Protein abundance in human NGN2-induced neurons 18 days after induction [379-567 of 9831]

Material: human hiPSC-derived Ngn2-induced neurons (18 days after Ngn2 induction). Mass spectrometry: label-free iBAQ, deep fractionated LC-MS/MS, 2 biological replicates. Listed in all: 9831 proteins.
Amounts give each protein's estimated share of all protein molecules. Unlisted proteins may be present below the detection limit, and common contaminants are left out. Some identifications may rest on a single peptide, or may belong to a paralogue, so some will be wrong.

{"rank": 379, "gene": "EZR", "description": "Ezrin", "amount (%)": 0.038}
{"rank": 380, "gene": "DDX1", "description": "ATP-dependent RNA helicase DDX1", "amount (%)": 0.038}
{"rank": 381, "gene": "PABPC1", "description": "Polyadenylate-binding protein 1", "amount (%)": 0.038}
{"rank": 382, "gene": "VCL", "description": "Vinculin", "amount (%)": 0.038}
{"rank": 383, "gene": "STX1B", "description": "Syntaxin-1B", "amount (%)": 0.038}
{"rank": 384, "gene": "PSMC6", "description": "26S proteasome regulatory subunit 10B", "amount (%)": 0.038}
{"rank": 385, "gene": "SRSF1", "description": "Serine/arginine-rich splicing factor 1", "amount (%)": 0.038}
{"rank": 386, "gene": "CAPZA2", "description": "F-actin-capping protein subunit alpha-2", "amount (%)": 0.038}
{"rank": 387, "gene": "PDHA1", "description": "Pyruvate dehydrogenase E1 component subunit alpha, somatic form, mitochondrial", "amount (%)": 0.038}
{"rank": 388, "gene": "TP53BP1", "description": "TP53-binding protein 1", "amount (%)": 0.038}
{"rank": 389, "gene": "ATP2B1", "description": "Plasma membrane calcium-transporting ATPase 1", "amount (%)": 0.038}
{"rank": 390, "gene": "PRDX6", "description": "Peroxiredoxin-6", "amount (%)": 0.037}
{"rank": 391, "gene": "OPA1", "description": "Dynamin-like GTPase OPA1, mitochondrial", "amount (%)": 0.037}
{"rank": 392, "gene": "ARHGDIA", "description": "Rho GDP-dissociation inhibitor 1", "amount (%)": 0.037}
{"rank": 393, "gene": "ST13", "description": "Hsc70-interacting protein", "amount (%)": 0.037}
{"rank": 394, "gene": "UQCRC1", "description": "Cytochrome b-c1 complex subunit 1, mitochondrial", "amount (%)": 0.037}
{"rank": 395, "gene": "SRSF3", "description": "Serine/arginine-rich splicing factor 3", "amount (%)": 0.037}
{"rank": 396, "gene": "RPS27", "description": "Small ribosomal subunit protein eS27", "amount (%)": 0.037}
{"rank": 397, "gene": "PTMS", "description": "Parathymosin", "amount (%)": 0.037}
{"rank": 398, "gene": "RPL15", "description": "Large ribosomal subunit protein eL15", "amount (%)": 0.037}
{"rank": 399, "gene": "ALDH2", "description": "Aldehyde dehydrogenase, mitochondrial", "amount (%)": 0.037}
{"rank": 400, "gene": "PSMA1", "description": "Proteasome subunit alpha type-1", "amount (%)": 0.037}
{"rank": 401, "gene": "RPL35", "description": "Large ribosomal subunit protein uL29", "amount (%)": 0.037}
{"rank": 402, "gene": "VGF", "description": "Neurosecretory protein VGF", "amount (%)": 0.037}
{"rank": 403, "gene": "AKR1B1", "description": "Aldo-keto reductase family 1 member B1", "amount (%)": 0.036}
{"rank": 404, "gene": "AKAP12", "description": "A-kinase anchor protein 12", "amount (%)": 0.036}
{"rank": 405, "gene": "GPRIN1", "description": "G protein-regulated inducer of neurite outgrowth 1", "amount (%)": 0.036}
{"rank": 406, "gene": "ILF2", "description": "Interleukin enhancer-binding factor 2", "amount (%)": 0.036}
{"rank": 407, "gene": "G3BP2", "description": "Ras GTPase-activating protein-binding protein 2", "amount (%)": 0.036}
{"rank": 408, "gene": "EFTUD2", "description": "116 kDa U5 small nuclear ribonucleoprotein component", "amount (%)": 0.036}
{"rank": 409, "gene": "SF3B1", "description": "Splicing factor 3B subunit 1", "amount (%)": 0.036}
{"rank": 410, "gene": "SND1", "description": "Staphylococcal nuclease domain-containing protein 1", "amount (%)": 0.036}
{"rank": 411, "gene": "GTF2I", "description": "General transcription factor II-I", "amount (%)": 0.036}
{"rank": 412, "gene": "PCBP2", "description": "Poly(rC)-binding protein 2", "amount (%)": 0.036}
{"rank": 413, "gene": "HINT1", "description": "Adenosine 5'-monophosphoramidase HINT1", "amount (%)": 0.036}
{"rank": 414, "gene": "RPL23A", "description": "Large ribosomal subunit protein uL23", "amount (%)": 0.036}
{"rank": 415, "gene": "PHB1", "description": "Prohibitin 1", "amount (%)": 0.036}
{"rank": 416, "gene": "RPL22", "description": "Large ribosomal subunit protein eL22", "amount (%)": 0.036}
{"rank": 417, "gene": "RTCB", "description": "RNA-splicing ligase RtcB homolog", "amount (%)": 0.035}
{"rank": 418, "gene": "TRIM2", "description": "Tripartite motif-containing protein 2", "amount (%)": 0.035}
{"rank": 419, "gene": "MAP1A", "description": "Microtubule-associated protein 1A", "amount (%)": 0.035}
{"rank": 420, "gene": "RPL27", "description": "Large ribosomal subunit protein eL27", "amount (%)": 0.035}
{"rank": 421, "gene": "RAB10", "description": "Ras-related protein Rab-10", "amount (%)": 0.035}
{"rank": 422, "gene": "PSMA7", "description": "Proteasome subunit alpha type-7", "amount (%)": 0.035}
{"rank": 423, "gene": "SRSF6", "description": "Serine/arginine-rich splicing factor 6", "amount (%)": 0.035}
{"rank": 424, "gene": "HMGB2", "description": "High mobility group protein B2", "amount (%)": 0.035}
{"rank": 425, "gene": "GOT1", "description": "Aspartate aminotransferase, cytoplasmic", "amount (%)": 0.035}
{"rank": 426, "gene": "DHX15", "description": "ATP-dependent RNA helicase DHX15", "amount (%)": 0.035}
{"rank": 427, "gene": "CYFIP2", "description": "Cytoplasmic FMR1-interacting protein 2", "amount (%)": 0.035}
{"rank": 428, "gene": "VAT1L", "description": "Synaptic vesicle membrane protein VAT-1 homolog-like", "amount (%)": 0.035}
{"rank": 429, "gene": "NEUROG2", "description": "Neurogenin-2", "amount (%)": 0.035}
{"rank": 430, "gene": "SF3B3", "description": "Splicing factor 3B subunit 3", "amount (%)": 0.035}
{"rank": 431, "gene": "H2AZ1", "description": "Histone H2A.Z", "amount (%)": 0.035}
{"rank": 432, "gene": "SEPTIN3", "description": "Neuronal-specific septin-3", "amount (%)": 0.035}
{"rank": 433, "gene": "PSMD1", "description": "26S proteasome non-ATPase regulatory subunit 1", "amount (%)": 0.035}
{"rank": 434, "gene": "TMED9", "description": "Transmembrane emp24 domain-containing protein 9", "amount (%)": 0.034}
{"rank": 435, "gene": "H1-10", "description": "Histone H1.10", "amount (%)": 0.034}
{"rank": 436, "gene": "TARS1", "description": "Threonine--tRNA ligase 1, cytoplasmic", "amount (%)": 0.034}
{"rank": 437, "gene": "AP2M1", "description": "AP-2 complex subunit mu", "amount (%)": 0.034}
{"rank": 438, "gene": "ATP5MG", "description": "ATP synthase F(0) complex subunit g, mitochondrial", "amount (%)": 0.034}
{"rank": 439, "gene": "ZC2HC1A", "description": "Zinc finger C2HC domain-containing protein 1A", "amount (%)": 0.034}
{"rank": 440, "gene": "RPS7", "description": "Small ribosomal subunit protein eS7", "amount (%)": 0.034}
{"rank": 441, "gene": "GNAS", "description": "Guanine nucleotide-binding protein G(s) subunit alpha isoforms XLas", "amount (%)": 0.034}
{"rank": 442, "gene": "RARS1", "description": "Arginine--tRNA ligase, cytoplasmic", "amount (%)": 0.034}
{"rank": 443, "gene": "KHDRBS1", "description": "KH domain-containing, RNA-binding, signal transduction-associated protein 1", "amount (%)": 0.034}
{"rank": 444, "gene": "AP2A1", "description": "AP-2 complex subunit alpha-1", "amount (%)": 0.034}
{"rank": 445, "gene": "EIF5A", "description": "Eukaryotic translation initiation factor 5A-1", "amount (%)": 0.034}
{"rank": 446, "gene": "PALM", "description": "Paralemmin-1", "amount (%)": 0.034}
{"rank": 447, "gene": "ATIC", "description": "Bifunctional purine biosynthesis protein ATIC", "amount (%)": 0.034}
{"rank": 448, "gene": "TLN1", "description": "Talin-1", "amount (%)": 0.033}
{"rank": 449, "gene": "PSMA3", "description": "Proteasome subunit alpha type-3", "amount (%)": 0.033}
{"rank": 450, "gene": "SFXN3", "description": "Sideroflexin-3", "amount (%)": 0.033}
{"rank": 451, "gene": "NOP56", "description": "Nucleolar protein 56", "amount (%)": 0.033}
{"rank": 452, "gene": "IGF2BP2", "description": "Insulin-like growth factor 2 mRNA-binding protein 2", "amount (%)": 0.033}
{"rank": 453, "gene": "RPL12", "description": "Large ribosomal subunit protein uL11", "amount (%)": 0.033}
{"rank": 454, "gene": "H2BC11", "description": "Histone H2B type 1-J", "amount (%)": 0.033}
{"rank": 455, "gene": "RPS12", "description": "Small ribosomal subunit protein eS12", "amount (%)": 0.033}
{"rank": 456, "gene": "KIF5B", "description": "Kinesin-1 heavy chain", "amount (%)": 0.033}
{"rank": 457, "gene": "RPL26", "description": "Large ribosomal subunit protein uL24", "amount (%)": 0.033}
{"rank": 458, "gene": "COPB1", "description": "Coatomer subunit beta", "amount (%)": 0.033}
{"rank": 459, "gene": "UQCRC2", "description": "Cytochrome b-c1 complex subunit 2, mitochondrial", "amount (%)": 0.033}
{"rank": 460, "gene": "GARS1", "description": "Glycine--tRNA ligase", "amount (%)": 0.033}
{"rank": 461, "gene": "EIF4G2", "description": "Eukaryotic translation initiation factor 4 gamma 2", "amount (%)": 0.033}
{"rank": 462, "gene": "DST", "description": "Dystonin", "amount (%)": 0.033}
{"rank": 463, "gene": "EIF4G1", "description": "Eukaryotic translation initiation factor 4 gamma 1", "amount (%)": 0.032}
{"rank": 464, "gene": "SSB", "description": "Lupus La protein", "amount (%)": 0.032}
{"rank": 465, "gene": "RPL10A", "description": "Large ribosomal subunit protein uL1", "amount (%)": 0.032}
{"rank": 466, "gene": "PPP1CA", "description": "Serine/threonine-protein phosphatase PP1-alpha catalytic subunit", "amount (%)": 0.032}
{"rank": 467, "gene": "NIPSNAP1", "description": "Protein NipSnap homolog 1", "amount (%)": 0.032}
{"rank": 468, "gene": "HARS1", "description": "Histidine--tRNA ligase, cytoplasmic", "amount (%)": 0.032}
{"rank": 469, "gene": "HDLBP", "description": "Vigilin", "amount (%)": 0.032}
{"rank": 470, "gene": "LARS1", "description": "Leucine--tRNA ligase, cytoplasmic", "amount (%)": 0.032}
{"rank": 471, "gene": "PSMC4", "description": "26S proteasome regulatory subunit 6B", "amount (%)": 0.032}
{"rank": 472, "gene": "RAB1B", "description": "Ras-related protein Rab-1B", "amount (%)": 0.032}
{"rank": 473, "gene": "LRRC47", "description": "Leucine-rich repeat-containing protein 47", "amount (%)": 0.032}
{"rank": 474, "gene": "SUCLA2", "description": "Succinate--CoA ligase [ADP-forming] subunit beta, mitochondrial", "amount (%)": 0.032}
{"rank": 475, "gene": "RPL21", "description": "Large ribosomal subunit protein eL21", "amount (%)": 0.031}
{"rank": 476, "gene": "PSMC5", "description": "26S proteasome regulatory subunit 8", "amount (%)": 0.031}
{"rank": 477, "gene": "VAPA", "description": "Vesicle-associated membrane protein-associated protein A", "amount (%)": 0.031}
{"rank": 478, "gene": "RPL30", "description": "Large ribosomal subunit protein eL30", "amount (%)": 0.031}
{"rank": 479, "gene": "CLIC1", "description": "Chloride intracellular channel protein 1", "amount (%)": 0.031}
{"rank": 480, "gene": "AGRN", "description": "Agrin", "amount (%)": 0.031}
{"rank": 481, "gene": "CLU", "description": "Clusterin", "amount (%)": 0.031}
{"rank": 482, "gene": "AK1", "description": "Adenylate kinase isoenzyme 1", "amount (%)": 0.031}
{"rank": 483, "gene": "HNRNPH3", "description": "Heterogeneous nuclear ribonucleoprotein H3", "amount (%)": 0.031}
{"rank": 484, "gene": "OXCT1", "description": "Succinyl-CoA:3-ketoacid coenzyme A transferase 1, mitochondrial", "amount (%)": 0.031}
{"rank": 485, "gene": "OLA1", "description": "Obg-like ATPase 1", "amount (%)": 0.031}
{"rank": 486, "gene": "RPS6", "description": "Small ribosomal subunit protein eS6", "amount (%)": 0.031}
{"rank": 487, "gene": "PRKAR2B", "description": "cAMP-dependent protein kinase type II-beta regulatory subunit", "amount (%)": 0.031}
{"rank": 488, "gene": "SEPTIN9", "description": "Septin-9", "amount (%)": 0.03}
{"rank": 489, "gene": "COPB2", "description": "Coatomer subunit beta'", "amount (%)": 0.03}
{"rank": 490, "gene": "HNRNPUL2", "description": "Heterogeneous nuclear ribonucleoprotein U-like protein 2", "amount (%)": 0.03}
{"rank": 491, "gene": "FARSB", "description": "Phenylalanine--tRNA ligase beta subunit", "amount (%)": 0.03}
{"rank": 492, "gene": "IARS1", "description": "Isoleucine--tRNA ligase, cytoplasmic", "amount (%)": 0.03}
{"rank": 493, "gene": "CLIP2", "description": "CAP-Gly domain-containing linker protein 2", "amount (%)": 0.03}
{"rank": 494, "gene": "LASP1", "description": "LIM and SH3 domain protein 1", "amount (%)": 0.03}
{"rank": 495, "gene": "PSAP", "description": "Prosaposin", "amount (%)": 0.03}
{"rank": 496, "gene": "DLD", "description": "Dihydrolipoyl dehydrogenase, mitochondrial", "amount (%)": 0.03}
{"rank": 497, "gene": "USP9X", "description": "Ubiquitin carboxyl-terminal hydrolase 9X", "amount (%)": 0.03}
{"rank": 498, "gene": "CHD4", "description": "Chromodomain-helicase-DNA-binding protein 4", "amount (%)": 0.03}
{"rank": 499, "gene": "HSPA12A", "description": "Heat shock 70 kDa protein 12A", "amount (%)": 0.03}
{"rank": 500, "gene": "MAPRE2", "description": "Microtubule-associated protein RP/EB family member 2", "amount (%)": 0.03}
{"rank": 501, "gene": "RPL13A", "description": "Large ribosomal subunit protein uL13", "amount (%)": 0.03}
{"rank": 502, "gene": "PRKCSH", "description": "Glucosidase 2 subunit beta", "amount (%)": 0.03}
{"rank": 503, "gene": "SLC25A13", "description": "Electrogenic aspartate/glutamate antiporter SLC25A13, mitochondrial", "amount (%)": 0.03}
{"rank": 504, "gene": "ATP1A1", "description": "Sodium/potassium-transporting ATPase subunit alpha-1", "amount (%)": 0.03}
{"rank": 505, "gene": "VARS1", "description": "Valine--tRNA ligase", "amount (%)": 0.03}
{"rank": 506, "gene": "RBM14", "description": "RNA-binding protein 14", "amount (%)": 0.03}
{"rank": 507, "gene": "JPT1", "description": "Jupiter microtubule associated homolog 1", "amount (%)": 0.03}
{"rank": 508, "gene": "CTTN", "description": "Src substrate cortactin", "amount (%)": 0.03}
{"rank": 509, "gene": "SEPTIN5", "description": "Septin-5", "amount (%)": 0.03}
{"rank": 510, "gene": "UGP2", "description": "UTP--glucose-1-phosphate uridylyltransferase", "amount (%)": 0.029}
{"rank": 511, "gene": "PSMB6", "description": "Proteasome subunit beta type-6", "amount (%)": 0.029}
{"rank": 512, "gene": "ATAT1", "description": "Alpha-tubulin N-acetyltransferase 1", "amount (%)": 0.029}
{"rank": 513, "gene": "RPS18", "description": "Small ribosomal subunit protein uS13", "amount (%)": 0.029}
{"rank": 514, "gene": "MYO18A", "description": "Unconventional myosin-XVIIIa", "amount (%)": 0.029}
{"rank": 515, "gene": "NCKAP1", "description": "Nck-associated protein 1", "amount (%)": 0.029}
{"rank": 516, "gene": "SNAP91", "description": "Clathrin coat assembly protein AP180", "amount (%)": 0.029}
{"rank": 517, "gene": "UGGT1", "description": "UDP-glucose:glycoprotein glucosyltransferase 1", "amount (%)": 0.029}
{"rank": 518, "gene": "CSDE1", "description": "Cold shock domain-containing protein E1", "amount (%)": 0.029}
{"rank": 519, "gene": "TUBB4A", "description": "Tubulin beta-4A chain", "amount (%)": 0.029}
{"rank": 520, "gene": "PRKACB", "description": "cAMP-dependent protein kinase catalytic subunit beta", "amount (%)": 0.029}
{"rank": 521, "gene": "RUVBL1", "description": "RuvB-like 1", "amount (%)": 0.029}
{"rank": 522, "gene": "ATP6V1E1", "description": "V-type proton ATPase subunit E 1", "amount (%)": 0.029}
{"rank": 523, "gene": "STRAP", "description": "Serine-threonine kinase receptor-associated protein", "amount (%)": 0.029}
{"rank": 524, "gene": "PSMC3", "description": "26S proteasome regulatory subunit 6A", "amount (%)": 0.029}
{"rank": 525, "gene": "IRGQ", "description": "Immunity-related GTPase family Q protein", "amount (%)": 0.029}
{"rank": 526, "gene": "ATP6V0A1", "description": "V-type proton ATPase 116 kDa subunit a 1", "amount (%)": 0.029}
{"rank": 527, "gene": "TXN", "description": "Thioredoxin", "amount (%)": 0.029}
{"rank": 528, "gene": "DYNC1I2", "description": "Cytoplasmic dynein 1 intermediate chain 2", "amount (%)": 0.029}
{"rank": 529, "gene": "DNM3", "description": "Dynamin-3", "amount (%)": 0.029}
{"rank": 530, "gene": "SMARCA5", "description": "SWI/SNF-related matrix-associated actin-dependent regulator of chromatin subfamily A member 5", "amount (%)": 0.029}
{"rank": 531, "gene": "TOP1", "description": "DNA topoisomerase 1", "amount (%)": 0.028}
{"rank": 532, "gene": "TPR", "description": "Nucleoprotein TPR", "amount (%)": 0.028}
{"rank": 533, "gene": "CLASP1", "description": "CLIP-associating protein 1", "amount (%)": 0.028}
{"rank": 534, "gene": "GCN1", "description": "Stalled ribosome sensor GCN1", "amount (%)": 0.028}
{"rank": 535, "gene": "LGALS1", "description": "Galectin-1", "amount (%)": 0.028}
{"rank": 536, "gene": "GART", "description": "Trifunctional purine biosynthetic protein adenosine-3", "amount (%)": 0.028}
{"rank": 537, "gene": "ACTR1A", "description": "Alpha-centractin", "amount (%)": 0.028}
{"rank": 538, "gene": "TAGLN2", "description": "Transgelin-2", "amount (%)": 0.028}
{"rank": 539, "gene": "ITGB1", "description": "Integrin beta-1", "amount (%)": 0.028}
{"rank": 540, "gene": "RPL11", "description": "Large ribosomal subunit protein uL5", "amount (%)": 0.028}
{"rank": 541, "gene": "ARL8B", "description": "ADP-ribosylation factor-like protein 8B", "amount (%)": 0.028}
{"rank": 542, "gene": "ANXA1", "description": "Annexin A1", "amount (%)": 0.028}
{"rank": 543, "gene": "TMPO", "description": "Lamina-associated polypeptide 2, isoform alpha", "amount (%)": 0.028}
{"rank": 544, "gene": "IGF2BP3", "description": "Insulin-like growth factor 2 mRNA-binding protein 3", "amount (%)": 0.028}
{"rank": 545, "gene": "MAPK3", "description": "Mitogen-activated protein kinase 3", "amount (%)": 0.028}
{"rank": 546, "gene": "PSMA4", "description": "Proteasome subunit alpha type-4", "amount (%)": 0.028}
{"rank": 547, "gene": "RPL23", "description": "Large ribosomal subunit protein uL14", "amount (%)": 0.028}
{"rank": 548, "gene": "SEC31A", "description": "Protein transport protein Sec31A", "amount (%)": 0.028}
{"rank": 549, "gene": "GLG1", "description": "Golgi apparatus protein 1", "amount (%)": 0.028}
{"rank": 550, "gene": "DDB1", "description": "DNA damage-binding protein 1", "amount (%)": 0.028}
{"rank": 551, "gene": "RAD23B", "description": "UV excision repair protein RAD23 homolog B", "amount (%)": 0.028}
{"rank": 552, "gene": "CADPS", "description": "Calcium-dependent secretion activator 1", "amount (%)": 0.028}
{"rank": 553, "gene": "ACAT2", "description": "Acetyl-CoA acetyltransferase, cytosolic", "amount (%)": 0.027}
{"rank": 554, "gene": "MTCL3", "description": "Microtubule cross-linking factor 3", "amount (%)": 0.027}
{"rank": 555, "gene": "GSPT2", "description": "Eukaryotic peptide chain release factor GTP-binding subunit ERF3B", "amount (%)": 0.027}
{"rank": 556, "gene": "RPS19", "description": "Small ribosomal subunit protein eS19", "amount (%)": 0.027}
{"rank": 557, "gene": "HMGCS1", "description": "Hydroxymethylglutaryl-CoA synthase, cytoplasmic", "amount (%)": 0.027}
{"rank": 558, "gene": "RPL17", "description": "Large ribosomal subunit protein uL22", "amount (%)": 0.027}
{"rank": 559, "gene": "KIF2A", "description": "Kinesin-like protein KIF2A", "amount (%)": 0.027}
{"rank": 560, "gene": "RPL38", "description": "Large ribosomal subunit protein eL38", "amount (%)": 0.027}
{"rank": 561, "gene": "LAMP1", "description": "Lysosome-associated membrane glycoprotein 1", "amount (%)": 0.027}
{"rank": 562, "gene": "PPP3CA", "description": "Protein phosphatase 3 catalytic subunit alpha", "amount (%)": 0.027}
{"rank": 563, "gene": "AKR1C1", "description": "Aldo-keto reductase family 1 member C1", "amount (%)": 0.027}
{"rank": 564, "gene": "EIF3CL", "description": "Eukaryotic translation initiation factor 3 subunit C-like protein", "amount (%)": 0.027}
{"rank": 565, "gene": "DNAJA1", "description": "DnaJ homolog subfamily A member 1", "amount (%)": 0.027}
{"rank": 566, "gene": "GPM6A", "description": "Neuronal membrane glycoprotein M6-a", "amount (%)": 0.027}
{"rank": 567, "gene": "GNAQ", "description": "Guanine nucleotide-binding protein G(q) subunit alpha", "amount (%)": 0.027}